Title: Protein abundance in human ASC/TERT1 adipose-derived mesenchymal stem cells carrying a control shRNA vector [1-227 of 7052]

ASC/TERT1 cells are telomerase-immortalized adipose-derived mesenchymal stem cells from a female donor. This line carries an empty control shRNA lentiviral vector and serves as the comparison for TLR10 knockdown. The cells were grown in standard growth medium and lysed whole.

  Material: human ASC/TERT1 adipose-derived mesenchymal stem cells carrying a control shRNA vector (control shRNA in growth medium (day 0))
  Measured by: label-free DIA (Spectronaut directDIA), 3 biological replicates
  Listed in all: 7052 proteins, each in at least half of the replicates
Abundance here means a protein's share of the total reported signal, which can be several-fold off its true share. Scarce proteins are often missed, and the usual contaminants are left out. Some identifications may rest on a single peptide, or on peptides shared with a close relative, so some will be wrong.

rank,gene,protein,share (%)
1,ACTG1,"Actin, cytoplasmic 2",6.3
2,VIM,Vimentin,5.1
3,PKM,Pyruvate kinase PKM,1.7
4,TUBA1A,Tubulin alpha-1A chain,1.6
5,LGALS1,Galectin-1,1.3
6,ANXA2,Annexin A2,1.2
7,GAPDH,Glyceraldehyde-3-phosphate dehydrogenase,1.1
8,MIF,Macrophage migration inhibitory factor,1
9,HSP90B1,Endoplasmin,0.96
10,H4C1,Histone H4,0.93
11,LDHA,L-lactate dehydrogenase A chain,0.89
12,TPI1,Triosephosphate isomerase,0.8
13,PGK1,Phosphoglycerate kinase 1,0.72
14,MT1X,Metallothionein-1X,0.69
15,TUBB4B,Tubulin beta-4B chain,0.69
16,PPIA,Peptidyl-prolyl cis-trans isomerase A,0.69
17,EEF1A1,Elongation factor 1-alpha 1,0.68
18,HSP90AA1,Heat shock protein HSP 90-alpha,0.63
19,CALR,Calreticulin,0.61
20,ALDOA,Fructose-bisphosphate aldolase A,0.57
21,H1-2,Histone H1.2,0.56
22,ANXA5,Annexin A5,0.56
23,ENO1,Alpha-enolase,0.52
24,PDIA3,Protein disulfide-isomerase A3,0.48
25,PFN1,Profilin-1,0.48
26,H2AC6,Histone H2A type 1-C,0.47
27,LMNA,Prelamin-A/C,0.46
28,TXN,Thioredoxin,0.45
29,P4HB,Protein disulfide-isomerase,0.41
30,HSPB1,Heat shock protein beta-1,0.4
31,HSP90AB1,Heat shock protein HSP 90-beta,0.37
32,PRDX1,Peroxiredoxin-1,0.36
33,CALU,Calumenin,0.35
34,H1-5,Histone H1.5,0.34
35,YWHAZ,14-3-3 protein zeta/delta,0.34
36,HSPA5,Endoplasmic reticulum chaperone BiP,0.34
37,TAGLN2,Transgelin-2,0.33
38,ACTN1,Alpha-actinin-1,0.33
39,PRDX6,Peroxiredoxin-6,0.33
40,FLNA,Filamin-A,0.32
41,MDH2,"Malate dehydrogenase, mitochondrial",0.32
42,YWHAE,14-3-3 protein epsilon,0.31
43,RCN3,Reticulocalbin-3,0.3
44,TPM4,Tropomyosin alpha-4 chain,0.3
45,YWHAB,14-3-3 protein beta/alpha,0.3
46,HNRNPA2B1,Heterogeneous nuclear ribonucleoproteins A2/B1,0.29
47,P4HA1,Prolyl 4-hydroxylase subunit alpha-1,0.28
48,ANXA1,Annexin A1,0.27
49,HSPE1,"10 kDa heat shock protein, mitochondrial",0.27
50,TUBB,Tubulin beta chain,0.26
51,ATP5F1B,"ATP synthase F(1) complex subunit beta, mitochondrial",0.25
52,DIRAS2,GTP-binding protein Di-Ras2,0.25
53,TMSB4X,Thymosin beta-4,0.25
54,RPL6,Large ribosomal subunit protein eL6,0.25
55,HNRNPK,Heterogeneous nuclear ribonucleoprotein K,0.24
56,PDIA6,Protein disulfide-isomerase A6,0.24
57,PPIB,Peptidyl-prolyl cis-trans isomerase B,0.24
58,CNN3,Calponin-3,0.23
59,S100A11,Protein S100-A11,0.23
60,RPL27A,Large ribosomal subunit protein uL15,0.23
61,RAN,GTP-binding nuclear protein Ran,0.22
62,EIF4A1,Eukaryotic initiation factor 4A-I,0.22
63,RPSA,Small ribosomal subunit protein uS2,0.22
64,EEF2,Elongation factor 2,0.21
65,ATP5F1A,"ATP synthase F(1) complex subunit alpha, mitochondrial",0.21
66,RPL13,Large ribosomal subunit protein eL13,0.2
67,MYH9,Myosin-9,0.2
68,NCL,Nucleolin,0.2
69,CLIC1,Chloride intracellular channel protein 1,0.2
70,HNRNPA1,Heterogeneous nuclear ribonucleoprotein A1,0.19
71,RPS6,Small ribosomal subunit protein eS6,0.19
72,SH3BGRL3,SH3 domain-binding glutamic acid-rich-like protein 3,0.19
73,RACK1,Small ribosomal subunit protein RACK1,0.19
74,RPS25,Small ribosomal subunit protein eS25,0.19
75,FLNB,Filamin-B,0.19
76,GSN,Gelsolin,0.18
77,RDX,Radixin,0.18
78,ANXA6,Annexin A6,0.18
79,TGM2,Protein-glutamine gamma-glutamyltransferase 2,0.18
80,NME2,Nucleoside diphosphate kinase B,0.18
81,FN1,Fibronectin,0.18
82,LDHB,L-lactate dehydrogenase B chain,0.18
83,UBA52,Ubiquitin-ribosomal protein eL40 fusion protein,0.18
84,CLTC,Clathrin heavy chain 1,0.18
85,RPL30,Large ribosomal subunit protein eL30,0.18
86,MSN,Moesin,0.17
87,RNH1,Ribonuclease inhibitor,0.17
88,PCBP2,Poly(rC)-binding protein 2,0.17
89,CFL1,Cofilin-1,0.17
90,ARHGDIA,Rho GDP-dissociation inhibitor 1,0.17
91,PRKCSH,Glucosidase 2 subunit beta,0.17
92,COL1A2,Collagen alpha-2(I) chain,0.17
93,RPS3,Small ribosomal subunit protein uS3,0.16
94,HSPA8,Heat shock cognate 71 kDa protein,0.16
95,FSCN1,Fascin,0.16
96,WDR1,WD repeat-containing protein 1,0.15
97,FKBP10,Peptidyl-prolyl cis-trans isomerase FKBP10,0.15
98,RPS8,Small ribosomal subunit protein eS8,0.15
99,RPL15,Large ribosomal subunit protein eL15,0.15
100,RPL18,Large ribosomal subunit protein eL18,0.15
101,TPM2,Tropomyosin beta chain,0.15
102,RPLP2,Large ribosomal subunit protein P2,0.15
103,GDI2,Rab GDP dissociation inhibitor beta,0.15
104,COL1A1,Collagen alpha-1(I) chain,0.15
105,ALDH1A1,Aldehyde dehydrogenase 1A1,0.15
106,RPL22,Large ribosomal subunit protein eL22,0.15
107,CALD1,Caldesmon,0.14
108,YWHAQ,14-3-3 protein theta,0.14
109,ANPEP,Aminopeptidase N,0.14
110,CALM1/CALM2/CALM3,Calmodulin-1,0.14
111,HSPA9,"Stress-70 protein, mitochondrial",0.14
112,CAP1,Adenylyl cyclase-associated protein 1,0.14
113,PABPC1,Polyadenylate-binding protein 1,0.14
114,HSPD1,"60 kDa heat shock protein, mitochondrial",0.14
115,RPLP0,Large ribosomal subunit protein uL10,0.14
116,EEF1G,Elongation factor 1-gamma,0.14
117,RPL7A,Large ribosomal subunit protein eL8,0.14
118,RCN1,Reticulocalbin-1,0.13
119,ACTN4,Alpha-actinin-4,0.13
120,TXNDC5,Thioredoxin domain-containing protein 5,0.13
121,GSTO1,Glutathione S-transferase omega-1,0.13
122,RPS16,Small ribosomal subunit protein uS9,0.13
123,PLS3,Plastin-3,0.13
124,PGAM1,Phosphoglycerate mutase 1,0.13
125,STMN1,Stathmin,0.13
126,LASP1,LIM and SH3 domain protein 1,0.13
127,PLOD2,"Procollagen-lysine,2-oxoglutarate 5-dioxygenase 2",0.12
128,PHGDH,D-3-phosphoglycerate dehydrogenase,0.12
129,MYL6,Myosin light polypeptide 6,0.12
130,RPL14,Large ribosomal subunit protein eL14,0.12
131,EEF1D,Elongation factor 1-delta,0.12
132,CCT8,T-complex protein 1 subunit theta,0.12
133,ACTR3,Actin-related protein 3,0.12
134,G6PD,Glucose-6-phosphate 1-dehydrogenase,0.11
135,RPS18,Small ribosomal subunit protein uS13,0.11
136,EEF1B2,Elongation factor 1-beta,0.11
137,PLEC,Plectin,0.11
138,VDAC1,Non-selective voltage-gated ion channel VDAC1,0.11
139,RPL12,Large ribosomal subunit protein uL11,0.11
140,RPN1,Dolichyl-diphosphooligosaccharide--protein glycosyltransferase subunit 1,0.11
141,CTSB,Cathepsin B,0.11
142,GANAB,Neutral alpha-glucosidase AB,0.11
143,TLN1,Talin-1,0.11
144,ARPC4,Actin-related protein 2/3 complex subunit 4,0.11
145,CCT3,T-complex protein 1 subunit gamma,0.11
146,AHNAK,Neuroblast differentiation-associated protein AHNAK,0.11
147,RPL26,Large ribosomal subunit protein uL24,0.11
148,EIF5A,Eukaryotic translation initiation factor 5A-1,0.11
149,DDOST,Dolichyl-diphosphooligosaccharide--protein glycosyltransferase 48 kDa subunit,0.11
150,RPS12,Small ribosomal subunit protein eS12,0.11
151,CAPZA2,F-actin-capping protein subunit alpha-2,0.1
152,RPL8,Large ribosomal subunit protein uL2,0.1
153,RPS2,Small ribosomal subunit protein uS5,0.1
154,S100A13,Protein S100-A13,0.1
155,HNRNPU,Heterogeneous nuclear ribonucleoprotein U,0.1
156,UBA1,Ubiquitin-like modifier-activating enzyme 1,0.1
157,CKAP4,Cytoskeleton-associated protein 4,0.1
158,SRSF3,Serine/arginine-rich splicing factor 3,0.1
159,MARCKS,Myristoylated alanine-rich C-kinase substrate,0.1
160,HNRNPC,Heterogeneous nuclear ribonucleoproteins C1/C2,0.1
161,HSPA1A/HSPA1B,Heat shock 70 kDa protein 1A,0.099
162,VCL,Vinculin,0.099
163,FASN,Fatty acid synthase,0.098
164,DDX5,Probable ATP-dependent RNA helicase DDX5,0.097
165,UGP2,UTP--glucose-1-phosphate uridylyltransferase,0.097
166,H3C15,Histone H3.2,0.097
167,CCT6A,T-complex protein 1 subunit zeta,0.096
168,H2BC17/H2BC3/H2BC5/…,Histone H2B type 1-O,0.094
169,SERPINH1,Serpin H1,0.094
170,TALDO1,Transaldolase,0.093
171,MDH1,"Malate dehydrogenase, cytoplasmic",0.092
172,MAP4,Microtubule-associated protein 4,0.091
173,PDIA4,Protein disulfide-isomerase A4,0.091
174,VDAC2,Non-selective voltage-gated ion channel VDAC2,0.091
175,RPL11,Large ribosomal subunit protein uL5,0.091
176,MYL6B,Myosin light chain 6B,0.09
177,CSTB,Cystatin-B,0.09
178,RPL3,Large ribosomal subunit protein uL3,0.09
179,GNB2,Guanine nucleotide-binding protein G(I)/G(S)/G(T) subunit beta-2,0.09
180,GSTP1,Glutathione S-transferase P,0.089
181,TUBB6,Tubulin beta-6 chain,0.089
182,RPS19,Small ribosomal subunit protein eS19,0.089
183,PRDX4,Peroxiredoxin-4,0.089
184,COL2A1,Collagen alpha-1(II) chain,0.088
185,FKBP9,Peptidyl-prolyl cis-trans isomerase FKBP9,0.088
186,PHB1,Prohibitin 1,0.086
187,RPL9,Large ribosomal subunit protein uL6,0.084
188,PSAP,Prosaposin,0.084
189,MYL12B/MYL12A,Myosin regulatory light chain 12B,0.084
190,RPS20,Small ribosomal subunit protein uS10,0.084
191,MMP14,Matrix metalloproteinase-14,0.084
192,HLA-A,"HLA class I histocompatibility antigen, A alpha chain",0.083
193,SND1,Staphylococcal nuclease domain-containing protein 1,0.082
194,PSME1,Proteasome activator complex subunit 1,0.081
195,COL6A3,Collagen alpha-3(VI) chain,0.08
196,P4HA2,Prolyl 4-hydroxylase subunit alpha-2,0.08
197,RPL36,Large ribosomal subunit protein eL36,0.08
198,DPYSL2,Dihydropyrimidinase-related protein 2,0.08
199,PTGES3,Prostaglandin E synthase 3,0.08
200,PRDX5,"Peroxiredoxin-5, mitochondrial",0.08
201,PPP2R1A,Serine/threonine-protein phosphatase 2A 65 kDa regulatory subunit A alpha isoform,0.079
202,AHCY,Adenosylhomocysteinase,0.078
203,HSPA4,Heat shock 70 kDa protein 4,0.078
204,KHDRBS1,"KH domain-containing, RNA-binding, signal transduction-associated protein 1",0.078
205,ANXA4,Annexin A4,0.078
206,HNRNPM,Heterogeneous nuclear ribonucleoprotein M,0.078
207,HLA-F,"HLA class I histocompatibility antigen, alpha chain F",0.077
208,VCP,Transitional endoplasmic reticulum ATPase,0.076
209,CAPZB,F-actin-capping protein subunit beta,0.076
210,SOD2,"Superoxide dismutase [Mn], mitochondrial",0.075
211,PLIN3,Perilipin-3,0.075
212,MYL9,Myosin regulatory light polypeptide 9,0.075
213,ENO2,Gamma-enolase,0.075
214,KPNB1,Importin subunit beta-1,0.074
215,TPD52L2,Tumor protein D54,0.074
216,SRM,Spermidine synthase,0.073
217,PAICS,Bifunctional phosphoribosylaminoimidazole carboxylase/phosphoribosylaminoimidazole succinocarboxamide synthetase,0.073
218,NPM1,Nucleophosmin,0.073
219,GLUD1,"Glutamate dehydrogenase 1, mitochondrial",0.073
220,HDLBP,Vigilin,0.072
221,ACLY,ATP-citrate synthase,0.072
222,PSMA6,Proteasome subunit alpha type-6,0.072
223,HNRNPR,Heterogeneous nuclear ribonucleoprotein R,0.072
224,PFN2,Profilin-2,0.071
225,PSMA7,Proteasome subunit alpha type-7,0.071
226,RPL18A,Large ribosomal subunit protein eL20,0.071
227,TUFM,"Elongation factor Tu, mitochondrial",0.07

The most abundant proteins are cytoplasmic actin, vimentin, tubulin and glycolytic enzymes. Collagen-processing enzymes such as prolyl 4-hydroxylase alpha-1 and the chaperones P4HB, calumenin and reticulocalbin-3 rank high, consistent with matrix-secreting stromal cells.